Probable enoyl-CoA hydratase/isomerase (PA1748), Pseudomonas aeruginosa [Q9I2Y9]

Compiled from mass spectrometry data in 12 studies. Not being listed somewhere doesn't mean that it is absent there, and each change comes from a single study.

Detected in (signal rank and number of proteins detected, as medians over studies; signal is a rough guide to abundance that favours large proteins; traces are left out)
* cultured cells (Pseudomonas aeruginosa with Pseudomonas phage phiKZ): no. 850 of 3000 (2 studies, 790 to 920)
* cultured cells: no. 840 of 2800 (9 studies, middle half 660 to 1000)
* cultured cells (Pseudomonas aeruginosa with Pseudomonas phage WCHPA-P1): no. 1100 of 3400 (1 study)
* intracellular in epithelial cells (Pseudomonas aeruginosa with Homo sapiens): no. 1600 of 4200 (1 study)

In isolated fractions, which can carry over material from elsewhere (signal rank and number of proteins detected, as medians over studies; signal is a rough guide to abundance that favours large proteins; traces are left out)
* cultured cells, soluble fraction: no. 630 of 2200 (1 study)